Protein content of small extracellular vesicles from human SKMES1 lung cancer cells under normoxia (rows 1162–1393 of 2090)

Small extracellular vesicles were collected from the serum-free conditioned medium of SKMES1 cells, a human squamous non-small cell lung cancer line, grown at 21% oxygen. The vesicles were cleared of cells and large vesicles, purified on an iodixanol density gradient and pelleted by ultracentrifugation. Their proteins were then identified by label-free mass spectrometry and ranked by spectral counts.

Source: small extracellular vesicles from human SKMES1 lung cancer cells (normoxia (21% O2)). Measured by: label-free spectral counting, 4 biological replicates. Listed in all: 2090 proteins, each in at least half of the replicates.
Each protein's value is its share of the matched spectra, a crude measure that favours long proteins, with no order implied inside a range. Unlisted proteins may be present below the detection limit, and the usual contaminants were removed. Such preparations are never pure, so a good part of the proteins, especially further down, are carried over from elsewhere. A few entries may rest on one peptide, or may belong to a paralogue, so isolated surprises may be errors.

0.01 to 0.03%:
gene name,known location
ABCC5,basolateral cell membrane and Golgi
ACAT2,cytoplasm and cytosol
ACOT7,cytoplasm and cytosol
ADCY3,cell membrane and cytoplasm
ADGRG6,cell membrane
ADH5,cytoplasm
AIMP1,nucleus and cytoplasm
AKR1A1,cytoplasm and cytosol
AKR1B1,cytoplasm
ANKFY1,cytoplasm and endosome membrane
ANLN,nucleus and cytoplasm
AP1M1,Golgi and cytoplasmic vesicle
ARL6IP5,endoplasmic reticulum and cell membrane
ARL8A,late endosome membrane and lysosome
ARPC4,cytoplasm and cytoskeleton
ARPC5,cytoplasm and cytoskeleton
ARRDC3,cytoplasm and cell membrane
ASMTL,
ATP11A,cell membrane and early endosome
ATP6V1G1,apical cell membrane
BMP1,Golgi and secreted
BMPR2,cell membrane
BOLA2,cytoplasm and nucleus
BPNT2,Golgi
BZW2,cytoplasm
CAB39,cytoplasm
CD274,cell membrane and early endosome membrane
CD58,cell membrane
CD99L2,cell membrane and cell junction
CDK1,nucleus and cytoplasm
CDK5,cytoplasm and nucleus
CEMIP2,cell membrane
CFL2,nucleus and cytoplasm
CGB2,secreted
CHMP1A,cytoplasm and endosome membrane
CIB1,membrane and cell membrane
CLCN7,lysosome
CLDN11,cell junction and tight junction
CLDN3,cell junction and tight junction
CLN3,lysosome and late endosome
CLTB,cytoplasmic vesicle membrane and membrane
COL4A1,secreted and extracellular space
COL5A1,secreted and extracellular space
COTL1,cytoplasm and cytoskeleton
CSF1,cell membrane and secreted
CSK,cytoplasm and cell membrane
CSNK1A1,cytoplasm and cytoskeleton
CSNK1G3,cytoplasm
CSNK2A2,nucleus and cytoplasm
CTBP1,cytoplasm and nucleus
CTSZ,lysosome
CYB5R3,endoplasmic reticulum and mitochondrion
DECR1,mitochondrion
DEK,nucleus
DNM2,cytoplasm and cytoskeleton
DRG1,nucleus and cytoplasm
DTNA,cytoplasm and synapse
DYNLT1,Golgi and cytoplasm
EFHD2,membrane raft
EFR3A,cell membrane and cytoplasm
EHBP1L1,endosome
EIF2B3,cytoplasm and cytosol
EIF2B4,cytoplasm and cytosol
EIF3K,nucleus and cytoplasm
EIF4B,
EIF4H,cytoplasm and perinuclear region
ELOB,nucleus
ELOC,nucleus
EPCAM,lateral cell membrane and cell junction
EPS8,cytoplasm and cell cortex
ETF1,cytoplasm
EXOC1,midbody and midbody ring
EXOC2,midbody and midbody ring
EXOC4,midbody and midbody ring
FAM20C,Golgi and secreted
FBLN1,secreted and extracellular space
FBN1,secreted and extracellular space
FDPS,cytoplasm
FEN1,nucleus and nucleolus
FKBP1A,cytoplasm and cytosol
FMC1,mitochondrion
GBA1,lysosome
GCLM,
GID8,cytoplasm and nucleus
GLIPR2,Golgi
GLO1,
GMDS,
GNG5,cell membrane
GOLM2,membrane
GRHPR,
GRINA,membrane
GSTO1,cytoplasm and cytosol
HEBP1,cytoplasm
HNRNPM,nucleus and nucleolus
HSP90B1,endoplasmic reticulum and sarcoplasmic reticulum lumen
IDH1,cytoplasm and cytosol
IDH3A,mitochondrion
IFNGR1,cell membrane
IGF2BP1,nucleus and cytoplasm
IPO11,cytoplasm and nucleus
IPO4,cytoplasm and nucleus
ITM2B,Golgi and cell membrane
KIAA2013,membrane
KPNA4,cytoplasm and nucleus
LAMP2,lysosome and endosome membrane
LAMTOR5,lysosome and cytoplasm
LMAN1,endoplasmic reticulum and Golgi
LPAR1,cell surface and cell membrane
LRRC57,membrane
LTA4H,cytoplasm
MAGED2,
MAN1B1,endoplasmic reticulum
MAP4,
MATR3,nucleus
MEAK7,membrane and cytoplasm
METTL1,nucleus
MFAP2,secreted and extracellular space
MID1,cytoplasm and cytoskeleton
MIF,secreted and cytoplasm
MRPL44,mitochondrion
NACA,cytoplasm and nucleus
NCBP1,nucleus and cytoplasm
NDFIP1,endosome membrane and Golgi
NDFIP2,endosome membrane and Golgi
NF2,cell projection and filopodium membrane
NHERF1,cytoplasm and apical cell membrane
NHSL3,
NUMB,cell membrane and endosome membrane
NUTF2,cytoplasm and cytosol
OTUB1,cytoplasm
P2RX4,cell membrane and lysosome
PABPC4,cytoplasm
PCMT1,cytoplasm and cytosol
PFDN2,nucleus and cytoplasm
PHF5A,nucleus
PHGDH,
PITRM1,mitochondrion
PKP2,nucleus and cell junction
PKP4,cell junction and desmosome
PLEK2,cell projection and lamellipodium membrane
POLR1A,nucleus and nucleolus
POLR2H,nucleus and nucleolus
PPA1,cytoplasm
PPP1CC,cytoplasm and nucleus
PPP1R7,nucleus
PPP2CA,cytoplasm and nucleus
PPP6C,mitochondrion and cytoplasm
PRDX3,mitochondrion and cytoplasm
PRNP,cell membrane and Golgi
PRPF4,nucleus
PRPSAP1,
PTMA,nucleus
PTP4A2,cell membrane and early endosome
PTPRE,cell membrane and cytoplasm
PXN,cytoplasm and cytoskeleton
QDPR,
RAB11A,cell membrane and endosome membrane
RAB12,recycling endosome membrane and lysosome
RALY,nucleus
RANBP2,nucleus and nuclear pore complex
RBM25,nucleus and cytoplasm
RBM39,nucleus
RFC3,nucleus
RPL23A,cytoplasm and nucleus
RPL35,cytoplasm
RPL35A,cytoplasm
RPL37A,cytoplasm
RPLP1,
RPS15A,cytoplasm and nucleus
RPS21,cytoplasm and cytosol
RPS26,cytoplasm and cytosol
RPS27L,
RPS29,cytoplasm and cytosol
RRS1,nucleus and nucleolus
S100A13,cytoplasm and secreted
S100A2,
SCAMP4,membrane
SCRN1,cytoplasm
SEC23B,cytoplasmic vesicle and copii-coated vesicle membrane
SEC23IP,cytoplasmic vesicle and copii-coated vesicle membrane
SEPTIN10,cytoplasm and cytoskeleton
SERBP1,cytoplasm and nucleus
SF3B4,nucleus
SGTA,cytoplasm and nucleus
SH3BP4,membrane and clathrin-coated pit
SHCBP1,midbody and cytoplasm
SHISA4,membrane
SLC12A2,basolateral cell membrane
SLC26A2,cell membrane and apical cell membrane
SLC2A3,cell membrane and perikaryon
SLC49A4,lysosome
SLC52A2,cell membrane
SLC5A6,cell membrane and apical cell membrane
SLC6A6,cell membrane
SLC7A1,cell membrane
SMC1A,nucleus and chromosome
SMC2,nucleus and cytoplasm
SMS,
SNX18,endomembrane system and endosome membrane
SPNS1,lysosome and mitochondrion
SPPL2A,late endosome membrane and lysosome
SRP9,cytoplasm
SUGT1,cytoplasm and nucleus
SVIP,membrane and smooth endoplasmic reticulum membrane
SYS1,Golgi
TBC1D10B,cytoplasm and cell membrane
TCIRG1,membrane
TES,cytoplasm and cell junction
TJP2,cell junction and adherens junction
TMBIM1,membrane and lysosome
TMED2,cytoplasmic vesicle membrane and cytoplasmic vesicle
TMED9,endoplasmic reticulum and Golgi
TMEM248,membrane
TMEM9,lysosome and late endosome membrane
TPD52L2,
TPP2,cytoplasm and nucleus
TSN,cytoplasm and nucleus
TSPAN15,cell membrane and late endosome membrane
TSPAN3,membrane
TUBG1,cytoplasm and cytoskeleton
TWF1,cytoplasm and cytoskeleton
TXNRD1,cytoplasm and nucleus
UAP1,cytoplasm and cytosol
UBE2D2,
UBE2K,cytoplasm
UBQLN2,cytoplasm and nucleus
UEVLD,
UGCG,Golgi
VASP,cytoplasm and cytoskeleton
VPS25,cytoplasm and endosome membrane
VTI1B,early endosome membrane and late endosome membrane
WARS1,cytoplasm